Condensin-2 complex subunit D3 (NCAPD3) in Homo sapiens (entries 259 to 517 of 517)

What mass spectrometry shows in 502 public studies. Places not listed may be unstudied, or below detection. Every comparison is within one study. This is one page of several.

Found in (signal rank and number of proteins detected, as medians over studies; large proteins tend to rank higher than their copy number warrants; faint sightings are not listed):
Huh1 cells: no. 3700 of 5900 (2 studies, 2400 to 5000)
Huh7 cells (Homo sapiens with SARS coronavirus): no. 3900 of 6500 (1 study)
VCaP cells: no. 4100 of 7100 (1 study)
NIH:OVCAR-3 cells: no. 3400 of 4900 (1 study)
pancreatic cancer cells: no. 4100 of 7000 (2 studies, 3700 to 4500)
LNCaP cells: no. 4000 of 6500 (4 studies, 3200 to 4400)
MV4-11 cells: no. 4200 of 7000 (4 studies, 2500 to 4600)
DU145 cells: no. 3900 of 6000 (1 study)
HT-29 cells: no. 4800 of 9100 (3 studies, 1800 to 4900)
colon goblet cells: no. 4100 of 6800 (1 study)
MelJuSo cells: no. 4100 of 6700 (1 study)
MCF10A cells: no. 4400 of 7300 (3 studies, 1800 to 6400)
A375R cells: no. 3800 of 5600 (1 study)
MD55A3 cells: no. 4500 of 7700 (1 study)
N/TERT-1 keratinocytes: no. 4300 of 6900 (1 study)
DAOY cells: no. 4000 of 5900 (2 studies, 3300 to 4700)
A549-ACE2 cells (Homo sapiens with Severe acute respiratory syndrome-related coronavirus): no. 3900 of 5700 (1 study)
BT-474 cells: no. 4100 of 6100 (3 studies, 1700 to 4900)
WM239A cells: no. 4400 of 7200 (1 study)
CD34+ hematopoietic stem/progenitor cells: no. 4400 of 7000 (1 study)
SKOV3-IP1 cells: no. 4200 of 6300 (1 study)
liver sinusoidal endothelial cells: no. 4400 of 6800 (1 study)
H441 cells: no. 4700 of 7700 (2 studies)
cancer-associated fibroblasts: no. 4300 of 6400 (1 study)
HFFF-TERT fibroblasts (Homo sapiens with Human betaherpesvirus 5): no. 4200 of 6200 (1 study)
BJ-5ta cells: no. 4400 of 6400 (1 study)
OVCAR-3 cells: no. 5100 of 8700 (2 studies, 4500 to 5700)
placenta barrier model: no. 4700 of 7200 (1 study)
medulloblastoma: no. 4800 of 7700 (2 studies, 4500 to 5100)
MEG-01 cells: no. 4700 of 7400 (1 study)
induced neurons: no. 4900 of 7800 (2 studies, 3400 to 6500)
LPS141 cells: no. 4600 of 6600 (1 study)
MEL202 R625G-DEG cells: no. 5000 of 7900 (1 study)
medulloblastoma tumor: no. 5200 of 8300 (1 study)
HFFF-TERT fibroblasts (Homo sapiens with human cytomegalovirus): no. 4900 of 7300 (1 study)
ovarian tumor: no. 4900 of 7300 (1 study)
OV231 cells: no. 4900 of 7200 (1 study)
HMy2.C1R cells: no. 5300 of 7700 (1 study)
mobilized peripheral blood CD34+ cells: no. 5800 of 8300 (1 study)
SW1463 cells: no. 5900 of 8600 (1 study)

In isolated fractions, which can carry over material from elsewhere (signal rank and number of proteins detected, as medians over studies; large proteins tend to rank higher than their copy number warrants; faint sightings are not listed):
HEK293 cells, polysome fractions 11-20: no. 460 of 2300 (1 study)
Huh7 cells, nucleus: no. 650 of 4200 (1 study)
HEK293 cells, polysome fractions 9-10: no. 600 of 2900 (1 study)
fibroblasts, nucleus (Homo sapiens with Murine respirovirus): no. 950 of 6600 (1 study)
HEK293F cells, sucrose cushion pellet: no. 530 of 2000 (1 study)
fibroblasts, nucleus: no. 1000 of 6600 (1 study)
RPE1 cells, chromatin: no. 950 of 4600 (1 study)

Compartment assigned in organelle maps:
nucleus: U2OS cells, NCI-H1975 cells, NCI-H2009 cells, Flp-In 293 cells, HCT116 cells, CFBE41o- cells

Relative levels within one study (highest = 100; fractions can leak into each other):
induced pluripotent stem cells 100, embryoid bodies 94, foreskin fibroblasts 57
THP-1 cells 100, NB4 cells 70, ML-2 cells 66, OCI-AML2 cells 59, down to SET-2 cells 20
SU.86.86 cells 100, COR-L24 cells 79, KYSE-270 cells 45, TT cells 33
PNT2 cells membranes 100, SK-BR-3 cells membranes 53
induced pluripotent stem cells 100, HUVEC 33, iPSC-derived endothelial cells 13
Jurkat cells 100, HEK293T cells 77, CAL-33 cells 62, SK-N-AS cells 30
HEK293T cells 100, HCT116 cells 61, RPE1 cells 59, U2OS cells 46
BLM cells 100, Jurkat cells 93, SK-MEL-147 cells 81, NCI-H1975 cells 80, down to MCF7 cells 27
Panc 10.05 cells 100, HPAC cells 99, AsPC-1 cells 98, SW1990 cells 60, down to PANC-1 cells 51
fractions of HEK293T cells: whole 100, microsomes 77, REEP5-positive ER membrane vesicles 57

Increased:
human 22Rv1 prostate cancer cells vs human RWPE-1 benign prostate epithelial cells | 22Rv1 prostate cancer cells vs benign RWPE-1 cells, both in MEM | 2.7× (n=3)
primary B cells isolated from human peripheral blood and cultured | EBV infection (4 days) vs uninfected | 6× (n=3)
primary B cells isolated from human peripheral blood and cultured | EBV infection (7 days) vs uninfected | 5.6× (n=3)
primary B cells isolated from human peripheral blood and cultured | EBV infection (14 days) vs uninfected | 5.1× (n=3)
primary B cells isolated from human peripheral blood and cultured | EBV infection (28 days) vs uninfected | 4× (n=3)
crude chromatin fraction of human HEK293 cells | heat shock vs control | 2.2× (n=3)
crude chromatin fraction of human HEK293 cells | heat shock followed by recovery vs control | 1.8× (n=3)
human HFF-1 foreskin fibroblasts | HCMV infection (48 h) vs mock, in wild-type cells | 1.6× (n=4)
human HFF-1 foreskin fibroblasts | HCMV infection (72 h) vs mock, in wild-type cells | quantified only in WT HCMV 72h (n=4)
human HFF-1 foreskin fibroblasts | HCMV infection (72 h) vs mock, in ZAP knockout cells | quantified only in KO HCMV 72h (n=4)
human HFFF-TERT telomerase-immortalised foreskin fibroblasts | MVA infection (12 h) vs mock-infected | 1.3× (n=2)
human hTERT-RPE-1 cells synchronised with palbociclib | 15 h (M/early G1) vs 0 h after release from palbociclib arrest | 1.3× (n=2)
H9 human embryonic stem cells differentiating into induced neurons by NGN2 induction | day 1 vs day 0 of neuronal differentiation | 1.4× (n=2)
H9 human embryonic stem cells differentiating into induced neurons by NGN2 induction | day 2 vs day 0 of neuronal differentiation | 1.4× (n=2)
day-12 induced neurons derived from human H9 embryonic stem cells | FAM134A/B/C, TEX264 and CCPG1 quintuple knockout vs wild type | 1.6× (n=3)
day-12 induced neurons derived from human H9 embryonic stem cells | CCPG1 loss added to FAM134A/B/C and TEX264 quadruple knockout (quintuple vs quadruple knockout) | 1.3× (n=3)
human induced pluripotent stem cells 201B7 vs human dermal fibroblasts HDF1388 in culture | iPSC 201B7 vs parental dermal fibroblasts | 4.4× (n=3)
membrane proteins from human lung adenocarcinoma cell lines | CL1-5 cell line vs CL1-0 cell line | 1.9× (n=3)
early-stage non-small cell lung cancer tumours | squamous cell carcinoma vs adenocarcinoma | 1.5× (n=32)
early-stage non-small cell lung cancer tumours | large cell carcinoma vs adenocarcinoma | 1.6× (n=22)
early-stage non-small cell lung cancer tumours | large cell neuroendocrine carcinoma vs adenocarcinoma | 2.5× (n=10)
human MDA-MB-231 breast cancer cells | actinomycin D (18 h) vs untreated | 1.7× (n=5)
human OV231 ovarian cancer cells | wheldone (1 µM, 24 h) vs DMSO | 2.2× (n=3)
human pancreatic ductal adenocarcinoma cells | sotorasib plus JWJ-01-306 vs sotorasib alone (5 days) | 1.7× (n=3)
human VCaP prostate cancer cells after 2 days in hormone-deprived medium | 1 nM R1881 for 14 h vs DMSO | 27× (n=3)
human VCaP prostate cancer cells after 2 days in hormone-deprived medium | 1 nM R1881 for 28 h vs DMSO | 11× (n=3)

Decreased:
human 1BR3-hTERT immortalized fibroblasts | 6 Gy irradiation (48 h) vs untreated, in PBRM1 knockout cells | 4.4× (n=2)
human 22Rv1 prostate cancer cells | PeS-9 (4 µM, 48 h) vs DMSO vehicle | 2.6× (n=3)
human A375 melanoma cells | vemurafenib (24 h) vs untreated | 2.1× (n=3)
human A375 melanoma cells | riboflavin-deficient vs 1 µM riboflavin medium, 144 h | 1.7× (n=5)
human A431 epidermoid carcinoma cells | gefitinib (48 h) vs untreated, both with control siRNA | 1.6× (n=3)
human A431 epidermoid carcinoma cells | gefitinib (48 h) vs untreated, both with BCL6 siRNA | 1.3× (n=3)
human A549 lung adenocarcinoma cells | dexamethasone (1 µM, 48 h) vs untreated | 7× (n=4)
human BT474 breast cancer cells | 20 µM E2 vs untreated | 1.8× (n=4)
human CD4+ T cells infected in vitro with wild-type HIV-1 | tazemetostat vs DMSO, wild-type HIV-1 infection | 1.9× (n=6)
primary human intrahepatic cholangiocytes grown in culture | 1 µM Compound X (18 h) vs DMSO vehicle | 1.6× (n=3)
10-week cortical organoids differentiated from human induced pluripotent stem cells vs human induced pluripotent stem cells (UCLiOO017-A-1 line) | cortical organoids (IDMA medium) vs undifferentiated iPSCs | quantified only in iPSC (n=3)
human cultured cell line | 17-AAG vs DMSO, in CHIP knockout cells | 3.8× (n=3)
human neural stem cells differentiated in culture for 14 days vs human neural stem cells in culture | 14 days of differentiation (PBS) vs undifferentiated | 1.8× (n=3)
embryoid bodies differentiated from human HS980 embryonic stem cells vs human HS980 embryonic stem cells | embryoid body differentiation vs undifferentiated stem cells | 1.4× (n=3)
human EW-22 Ewing sarcoma cells with doxycycline-inducible EWSR1-FLI1 shRNA | doxycycline-induced EWSR1-FLI1 knockdown vs untreated | 1.6× (n=3)
patient-derived GNS166 glioma stem cells cultured as adherent neural stem cell cultures | 5 µM FRB44 vs untreated | 1.6× (n=4)
patient-derived GNS166 glioma stem cells cultured as adherent neural stem cell cultures | 5 µM FRB56 vs untreated | 1.7× (n=4)
human GSC456 glioblastoma stem cells | YRDC knockdown vs control knockdown, both in high threonine medium | 1.3× (n=4)
human HCC827 lung adenocarcinoma cells | gefitinib-resistant HCC827/GR vs parental HCC827 | 2.8× (n=3)
human HCCLM3 hepatocellular carcinoma cells | TGFB1 (10 ng/mL, 48 h) vs untreated | 1.6× (n=3)
human HCT-116 colon cancer cells | CB039 (24 h) vs DMSO | 1.7× (n=4)
human HCT116 cells with auxin-inducible degron-tagged UPF1 | auxin-induced UPF1 depletion (18 h) vs DMSO | 1.6× (n=5)
human HCT116 cells with auxin-inducible degron-tagged UPF1 | auxin-induced UPF1 depletion (24 h) vs DMSO | 1.9× (n=4)
human HCT116 cells | indisulam (24 h) vs DMSO | 1.8× (n=6)
human HEK293T cells | cysteine-free medium vs complete medium (24 h) | 2.5× (n=4)
human HMC3 microglial cells | narciclasine (24 h) vs DMSO | 2.6× (n=3)
human HMC3 microglial cells | Torin2 (24 h) vs DMSO | 1.9× (n=3)
human HT29 colorectal cancer cells | PHD2 and GSTP1 double knockout vs control | 1.8× (n=3)
human Huh7.5 hepatoma cells transduced with lentivirus | Zika virus infection vs mock, in empty-vector control cells | 3.9× (n=4)
human Huh7.5 hepatoma cells transduced with lentivirus | dengue virus 2 infection vs mock, in empty-vector control cells | 2.2× (n=5)
NP-40-insoluble fraction of human IMR90 lung fibroblasts | replicative senescent vs proliferative | 3.1× (n=4)
NP-40-insoluble fraction of human IMR90 lung fibroblasts | replicative senescent vs proliferative, both ATP-supplemented | 3.3× (n=4)
NP-40-soluble fraction of human IMR90 lung fibroblasts | replicative senescent vs proliferative | 2.5× (n=4)
total lysate of human IMR90 lung fibroblasts | replicative senescent vs proliferative | 3.1× (n=4)
proliferative early-passage human IMR90 lung fibroblasts | DMAG-17 (3 days) vs untreated | 4.9× (n=3)
proliferative early-passage human IMR90 lung fibroblasts | serum starvation (0.01% FBS, 1 day) vs complete medium | 8.3× (n=3)
proliferative early-passage human IMR90 lung fibroblasts | hydrogen peroxide (2 h, lysed 24 h later) vs untreated | 2.4× (n=3)
human IMR90 lung fibroblasts | replicative senescence vs proliferative cells | 2.1× (n=4)
human IMR90 lung fibroblasts | replicative senescence vs proliferative | 1.6× (n=4)
human IMR90 lung fibroblasts | replicative senescence vs proliferative, both treated with 8 uM Bortezomib for 4 h | 1.6× (n=4)
induced hepatocytes differentiated from human iPSCs in culture vs human induced pluripotent stem cells | induced hepatocytes vs iPSCs, both control | quantified only in iPSC control (n=5)
human hiPSC-derived Ngn2-induced neurons vs human hiPSCs | Ngn2-induced neurons (18 days) vs hiPSCs | 3.8× (n=2)
H9 human embryonic stem cells differentiating into induced neurons by NGN2 induction | day 8 vs day 0 of neuronal differentiation | 1.5× (n=2)
H9 human embryonic stem cells differentiating into induced neurons by NGN2 induction | day 10 vs day 0 of neuronal differentiation | 1.6× (n=2)
human iPSC-derived cells carrying doxycycline-inducible NGN2, cultured feeder-free | day 7 of neuronal induction vs undifferentiated iPSCs | 3.4× (n=3)
human iPSC-derived cells carrying doxycycline-inducible NGN2, cultured feeder-free | day 14 of neuronal induction vs undifferentiated iPSCs | 2.4× (n=3)
human iPSC-derived cardiomyocytes | day 60 vs day 5 of maturation, wild type | 16× (n=3)
human iPSC-derived cardiomyocytes | day 60 vs day 5 of maturation, cTnC D65A mutant | 9.5× (n=3)
human iPSC-derived endothelial cells vs human induced pluripotent stem cells | iPSC-derived endothelial cells (day 21) vs undifferentiated iPSCs | 7.3× (n=3)
human induced pluripotent stem cells differentiated into keratinocytes in culture | day 17 of differentiation vs day 0 | 3.6× (n=5)
human KOLF2.1J iPSCs differentiated into neurons in culture | day 10 of neuronal differentiation vs undifferentiated iPSCs | 2.7× (n=5)
human KOLF2.1J iPSCs differentiated into neurons in culture | day 14 of neuronal differentiation vs undifferentiated iPSCs | 4.4× (n=5)
human Ff-I01 iPSCs differentiated into hepatocyte-like cells in 2D culture | day 7 of differentiation vs day 0 iPSCs | 1.4× (n=3)
human Ff-I01 iPSCs differentiated into hepatocyte-like cells in 2D culture | day 11 of differentiation vs day 0 iPSCs | 1.8× (n=3)
human Ff-I01 iPSCs differentiated into hepatocyte-like cells in 2D culture | day 13 of differentiation vs day 0 iPSCs | 3.5× (n=3)
human Ff-I01 iPSCs differentiated into hepatocyte-like cells in 2D culture | day 17 of differentiation vs day 0 iPSCs | 3.3× (n=2)
human Ff-I01 iPSCs differentiated into hepatocyte-like cells in 2D culture | day 21 of differentiation vs day 0 iPSCs | 3.7× (n=3)
human jejunal enteroids derived from adult stem cells | apical-out suspension culture vs Matrigel culture, both in differentiation medium for 6 days | quantified only in Matrigel enteroids (n=4)
human Jurkat T cells | C646 (20 µM) vs DMSO | 3.5× (n=3)
human K562 cells with SNORD98 gene inactivated | PMA vs untreated, in SNORD98-inactivated cells | 2.5× (n=4)
human K562 cells with SNORD91A gene inactivated | PMA vs untreated, in SNORD91A-inactivated cells | 3.3× (n=4)
NP-40-soluble proteins of human K562 cells | heat shock (0 h recovery) vs mock shock | 1.4× (n=3)
NP-40-soluble proteins of human K562 cells | heat shock (1 h recovery) vs mock shock | 1.4× (n=3)
NP-40-soluble proteins of human K562 cells | heat shock (2 h recovery) vs mock shock | 1.4× (n=3)
NP-40-soluble proteins of human K562 cells | heat shock (3 h recovery) vs mock shock | 1.3× (n=3)
immortalized human KM155C25 skeletal muscle satellite cells | differentiation day 1 (24 h) vs proliferating myoblasts (day -1) | 1.5× (n=3)
human LNCaP cells grown in charcoal-stripped serum medium | 10 nM R1881 vs ethanol vehicle | 1.9× (n=3)
human LNCaP cells | compound T (48 h) vs DMSO | 2.8× (n=3)
human LUHMES cells differentiated towards neurons in culture | day 15 of differentiation vs day 0, wild type | 3.9× (n=3)
human MCF10A cells | TGF-β1 (10 days) vs untreated | 1.3× (n=2)
human MCF-7 breast cancer cells FACS-sorted from 3D spheroids | co-culture with neural progenitor cells vs spheroids alone | 1.4× (n=4)
human MDA-MB-231 breast cancer cells | CD44 siRNA knockdown vs control | 1.6× (n=3)
human MDA-MB-231 breast cancer cells | palbociclib (7 days) vs DMSO, in serum-containing medium | 2.3× (n=2)
human MDA-MB-231 breast cancer cells | palbociclib (7 days) vs DMSO, serum-free medium for the last 24 h | 2.1× (n=3)
human MHH-ES-1 Ewing sarcoma cells with doxycycline-inducible EWSR1-FLI1 shRNA | doxycycline-induced EWSR1-FLI1 knockdown vs untreated | 2.4× (n=3)
human MM.1S multiple myeloma cells | palbociclib (24 h) vs DMSO | 1.7× (n=2)
human MM.1S multiple myeloma cells | YKL-06-102 (24 h) vs DMSO | 1.5× (n=2)
human MM.1S multiple myeloma cells | E14 (1 µM, 18 h) vs DMSO | 1.6× (n=4)
human MO3.13 oligodendroglial cell line | PMA vs untreated | 1.8× (n=3)
human OMM2.5 uveal melanoma cells expressing Cas9 with a doxycycline-inducible CDS2 sgRNA | doxycycline-induced CDS2 knockout vs DMSO vehicle | 2.1× (n=3)
human PANC-1 pancreatic cancer cells | RMC-7977 (24 h) vs DMSO | 1.7× (n=3)
human PANC-1 pancreatic cancer cells | RMC-7977 (168 h) vs DMSO | 2.5× (n=3)
human pancreatic ductal adenocarcinoma cells | sotorasib (3 days) vs DMSO | 1.6× (n=3)
human pancreatic ductal adenocarcinoma cells | sotorasib (5 days) vs DMSO | 1.8× (n=3)
human PC3 cells | compound T (48 h) vs DMSO | 11× (n=3)
human PC-3 prostate cancer cells | β-boswellic acid (50 µM, 48 h) vs untreated | 2.1× (n=3)
human SH-SY5Y neuroblastoma cells | retinoic acid (7 days) vs vehicle | 7.1× (n=3)
human SH-SY5Y neuroblastoma cells | differentiated vs undifferentiated, wild type | 2.4× (n=3)
human SH-SY5Y neuroblastoma cells | FT671 vs DMSO, undifferentiated | 1.8× (n=3)
human SH-SY5Y neuroblastoma cells | differentiation for 10 days vs undifferentiated, wild type | 11× (n=3)
human SKBR3 cells | 10-fold excess cysteine vs complete medium (24 h) | 2.2× (n=3)
human SW1222 colorectal cancer cells | hypoxia vs normoxia, both at pH 6.4 | 2.6× (n=3)
human SW1222 colorectal cancer cells | acidic pH 6.4 vs pH 7.4, both in hypoxia | 1.9× (n=3)
intact dorsal forebrain-enriched telencephalic organoids grown from human H9 embryonic stem cells | day 60 vs day 40 | 1.3× (n=3)
human U2OS osteosarcoma cells | Nutlin-3a (24 h) vs DMSO, in parental cells | 3.2× (n=10)
human U2OS osteosarcoma cells | Nutlin-3a (24 h) vs DMSO, in RFX7 knock-out cells | 4× (n=10)
human U2OS cells | EL133 vs DMSO | 2.3× (n=4)
human U2OS cells | EL133 vs Bardoxolone | 1.6× (n=4)
primary human umbilical vein endothelial cells (HUVEC) | 1 mM glyoxal (48 h) vs untreated | 1.7× (n=4)
human UM-Chor1 chordoma cells expressing Cas9 | TBXT-inhibiting DARPin D4 vs control DARPin E3_5, both with non-targeting sgRNA | 1.9× (n=3)
human UM-Chor1 chordoma cells expressing Cas9 | TBXT-inhibiting DARPin D4 vs control DARPin E3_5, both with IGFBP3 knockout | 2× (n=3)
human VL-17A cells (HepG2 derivative overexpressing alcohol dehydrogenase and CYP2E1) | 100 mM ethanol for 48 h vs untreated | 1.5× (n=5)
human WaGa Merkel cell carcinoma cells | TA shRNA knockdown vs no knockdown, both with doxycycline for 9 days | 4.5× (n=3)
human WaGa Merkel cell carcinoma cells | TA shRNA knockdown vs wild type (10 days) | 4.3× (n=3)

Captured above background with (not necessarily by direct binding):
streptavidin pull-downs from human HCT116 cells | base-edited endogenous p53-BirA* fusion vs uncut T2A-BirA* cells (no guide RNA) | quantified only in p53-BirA* fusion (n=3)
anti-HA immunoprecipitates from human HEK293 cells stably expressing GFP or HA-tagged mouse iRhom2 | wild-type iRhom2-3xHA pull-down vs GFP control | quantified only in wild-type iRhom2 (n=3)
anti-HA pull-downs from human HEK293 cells | P44L HA-N-MYC pull-down vs control pull-down | 2.6× (n=2)
anti-FLAG pull-downs from human Flp-In T-REx HEK293 cells inducibly expressing V5-FLAG-tagged GCase or empty vector | wild-type GCase pull-down vs empty vector control | 4.3× (n=2)
anti-FLAG pull-downs from human Flp-In T-REx HEK293 cells inducibly expressing V5-FLAG-tagged GCase or empty vector | E326K GCase pull-down vs empty vector control | 4× (n=2)
anti-FLAG pull-downs from human Flp-In T-REx HEK293 cells inducibly expressing V5-FLAG-tagged GCase or empty vector | L444P GCase pull-down vs empty vector control | 3.8× (n=2)
human HEK293T cells, nucleus proximity-labeling samples | BmTyr with Cu labeling vs untransfected | quantified only in BmTyr Cu (n=3)
human 293T cells | organic solvent extraction of cross-linked nucleic acid-protein complexes vs total cell lysate | 10× (n=3)
anti-GFP chromatin pull-downs from human HEK293T cells with doxycycline-induced GFP-tagged protein | ZBTB11-GFP pull-down vs GFP alone | quantified only in ZBTB11-GFP (n=2)
anti-GFP chromatin pull-downs from human HEK293T cells with doxycycline-induced GFP-tagged protein | ZBTB7A-GFP pull-down vs GFP alone | quantified only in ZBTB7A-GFP (n=2)
anti-GFP BiCAP pull-downs from human HEK293T cells co-expressing V1 and V2 constructs | FAM134B BiCAP pull-down vs control vector pull-down | 2.3× (n=3)
streptavidin pull-downs of biotinylated proteins from live human HEK293T cells expressing APEX2 constructs | APEX2-lamin A fusion vs free APEX2 | 2.9× (n=4)
ChIP pull-downs of crosslinked chromatin from human Jurkat cells | MYB ChIP vs IgG ChIP, both DMSO-treated | 13× (n=4)
ChIP pull-downs of crosslinked chromatin from human Jurkat cells | MYB ChIP vs IgG ChIP, both dTAG-treated | 11× (n=4)
anti-FLAG pull-downs from human MDA-MB-231 cells | Flag-UBL3 pull-down vs Flag-UBL3 C113/114A mutant pull-down | quantified only in Flag-UBL3 (n=3)
anti-GFP pull-downs from human MDA-MB-231 breast cancer cells stably expressing GFP or GFP-PRICKLE1 | GFP-PRICKLE1 pull-down vs GFP alone | quantified only in GFP-PRICKLE1 (n=2)
human NCI-H69 small cell lung cancer cells | EZH2 ProtA-TurboID vs IgG control, after DMSO | 2.1× (n=3)
streptavidin pull-downs of biotinylated proteins from human RKO cells expressing TurboID-TRIM52 vs streptavidin pull-downs of biotinylated proteins from human RKO cells expressing TurboID-EGFP | TurboID-TRIM52 pull-down vs TurboID-EGFP pull-down, both untreated | 2.6× (n=3)
streptavidin pull-downs of biotinylated proteins from human RKO cells expressing TurboID-TRIM52 vs streptavidin pull-downs of biotinylated proteins from human RKO cells expressing TurboID-EGFP | TurboID-TRIM52 pull-down vs TurboID-EGFP pull-down, both with epoxomicin | 3.1× (n=3)
anti-Flag pull-downs from human SW620 colorectal cancer cells | SLAP-Flag pull-down vs control pull-down | 4× (n=3)
streptavidin pull-downs from human U2OS Flp-In T-REx cells expressing TurboID fusions, induced with tetracycline for 24 h | TurboID-Δ40p53α pull-down vs TurboID alone | 4.6× (n=3)

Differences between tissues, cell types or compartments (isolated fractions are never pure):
Homo sapiens | cancer-associated fibroblasts vs cancer cell lines | 2.7× lower (n=3)
Homo sapiens | fibroblasts vs iPSCs | 1.7× lower (n=3)
Homo sapiens | foreskin fibroblasts vs HS980 embryonic stem cells | 1.6× lower (n=3)
Homo sapiens HEK293F cells | nuclear fraction vs cytoplasmic fraction | 5× higher (n=4)
human HEK293T cells expressing cleavable epitope-tagged REEP5 | microsomes vs cell lysate | 1.3× lower (n=3)
Homo sapiens | HepG2 cells vs PH5CH hepatocytes | 3.6× lower (n=3)
Homo sapiens | HUVECs vs iPSCs | 2.9× lower (n=3)
Homo sapiens | RKO cells vs iPSCs | 1.3× higher (n=3)

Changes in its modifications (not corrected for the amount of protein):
S1329 phosphorylation (P42695): human retinal pigment epithelial cells | okadaic acid vs untreated | 1.4× lower (n=3)
S1329 phosphorylation (P42695): human RPE-1 retinal pigment epithelial cells | DYRK1A(WT)-SFB overexpression vs parental | 2.2× lower (n=4)
S1348 phosphorylation (P42695): human BL-2 Burkitt lymphoma cells | 30 min anti-IgM stimulation vs unstimulated, both with DMSO solvent | 2.1× lower (n=2)
S1348 and/or S1357 phosphorylation (P42695): human PANC-1 pancreatic carcinoma cells | vvDD-IL2 vaccinia virus infection vs mock | 1.9× lower (n=4)
S1372 phosphorylation (P42695): human DLD-1 cells | 10% serum (10 min) vs untreated | 2.3× higher (n=4)
S1372 phosphorylation (P42695): human HaCaT cells | 10% serum (10 min) vs untreated | 6.2× higher (n=4)
S1372 phosphorylation (P42695): human HCT116 cells | Salmonella infection (30 min) vs uninfected | 2.5× lower (n=3)
S1372 phosphorylation (P42695): human HCT116 cells | Salmonella infection (2 h) vs uninfected | 4.2× lower (n=3)
S1372 phosphorylation (P42695): human ML-1 cells | 10% serum (10 min) vs untreated | 2.8× higher (n=4)
S1372 phosphorylation (P42695): human OVCAR5 ovarian cancer cells | cisplatin for 24 h vs untreated, V5 control cells | 2.1× lower (n=4)
S1372 phosphorylation (P42695): human OVCAR5 ovarian cancer cells | cisplatin for 24 h vs untreated, V5-CT45 cells | 2.1× lower (n=4)
S1372 phosphorylation (P42695): human PANC-1 pancreatic carcinoma cells | vvDD-IL2 vaccinia virus infection vs mock | 3× lower (n=4)
S1372 phosphorylation (P42695): human RPE-1 retinal pigment epithelial cells | DYRK1A(WT)-SFB overexpression vs parental | 2.9× lower (n=4)
S1372 phosphorylation (P42695): human RPE-1 retinal pigment epithelial cells | kinase-dead DYRK1A(K188R)-SFB vs wild-type DYRK1A-SFB overexpression | 3.5× higher (n=4)
S1382 phosphorylation (P42695): human A549-ACE2 cells | SARS-CoV-2 infection (24 h) vs mock | 1.8× lower (n=3)
S1384 phosphorylation (P42695): human NCI-H358 lung cancer cells | MRTX1257 (24 h) vs DMSO | 2.4× lower (n=4)
S1384 phosphorylation (P42695): human Jurkat T cells | activation for 18 h vs unstimulated | 2.2× lower (n=3)
S1384 phosphorylation (P42695): human MIA PaCa-2 pancreatic cancer cells | MRTX1257 (24 h) vs DMSO | 1.7× lower (n=4)
S1384 phosphorylation (P42695): human PANC-1 pancreatic carcinoma cells | vvDD-IL2 vaccinia virus infection vs mock | 1.5× lower (n=4)
S1384 phosphorylation (P42695): human pancreatic ductal adenocarcinoma cells | copanlisib (24 h) vs vehicle control (24 h) | 2.3× lower (n=3)
S1384 phosphorylation (P42695): human pancreatic ductal adenocarcinoma cells | copanlisib plus subasumstat (24 h) vs vehicle control (24 h) | 2.1× lower (n=3)
S1384 phosphorylation (P42695): human retinal pigment epithelial cells | USP7 inhibitor (2 h) vs untreated | 3× lower (n=3)
S1384 phosphorylation (P42695): human retinal pigment epithelial cells | USP7 inhibitor (4 h) vs untreated | 3.2× lower (n=2)
S1384 phosphorylation (P42695): human retinal pigment epithelial cells | okadaic acid vs untreated | 1.4× lower (n=3)
S1384 phosphorylation (P42695): human RPE1 epithelial cells | DYRK1B-SFB overexpression (doxycycline, 36 h) vs DYRK1B control line | 11× lower (n=2)
S1384 phosphorylation (P42695): human RPE-1 retinal pigment epithelial cells | DYRK1A(WT)-SFB overexpression vs parental | 24× lower (n=4)
S1384 phosphorylation (P42695): human RPE-1 retinal pigment epithelial cells | kinase-dead DYRK1A(K188R)-SFB vs wild-type DYRK1A-SFB overexpression | 23× higher (n=4)
S1384 phosphorylation (P42695): human SW837 colorectal cancer cells | MRTX1257 (24 h) vs DMSO | 1.5× lower (n=4)
S1384 phosphorylation (P42695): human SW837 colorectal cancer cells | MRTX1257 (72 h) vs DMSO | 1.5× lower (n=4)
S1474 phosphorylation (P42695): human PANC-1 pancreatic carcinoma cells | vvDD-IL2 vaccinia virus infection vs mock | 1.7× lower (n=4)
S520 phosphorylation (P42695): human BT-474 cells | 10% serum (10 min) vs untreated | 23× higher (n=4)
S531 phosphorylation (P42695): human OVCAR5 ovarian cancer cells | cisplatin for 24 h vs untreated, V5 control cells | 2.1× higher (n=4)
S531 phosphorylation (P42695): human PANC-1 pancreatic carcinoma cells | vvDD-IL2 vaccinia virus infection vs mock | 1.7× lower (n=4)
S531 phosphorylation (P42695): human RPE1 epithelial cells | DYRK1B-SFB overexpression (doxycycline, 36 h) vs DYRK1B control line | 1.4× higher (n=2)
S728 phosphorylation (P42695): human 59M ovarian cancer cells | CT45 siRNA vs control siRNA, untreated | 2.8× lower (n=4)
S728 phosphorylation (P42695): human 59M ovarian cancer cells | CT45 siRNA vs control siRNA, carboplatin | 3.6× lower (n=4)
S728 phosphorylation (P42695): human NCI-H358 lung cancer cells | MRTX1257 (72 h) vs DMSO | 1.4× lower (n=4)
S892 phosphorylation (P42695): human DLD-1 cells | 10% serum (10 min) vs untreated | 47× lower (n=4)
T1379 phosphorylation (P42695): human MIA PaCa-2 pancreatic cancer cells | MRTX1257 (24 h) vs DMSO | 1.5× lower (n=4)
T1415 phosphorylation (P42695): human RPE-1 retinal pigment epithelial cells | DYRK1A(WT)-SFB overexpression vs parental | 5.8× lower (n=4)
T1415 phosphorylation (P42695): human RPE-1 retinal pigment epithelial cells | kinase-dead DYRK1A(K188R)-SFB vs wild-type DYRK1A-SFB overexpression | 5.1× higher (n=4)
T1415 phosphorylation (P42695): human pluripotent stem cells differentiating into cerebral organoids | 8 days vs 0 min of differentiation | 2× lower (n=4)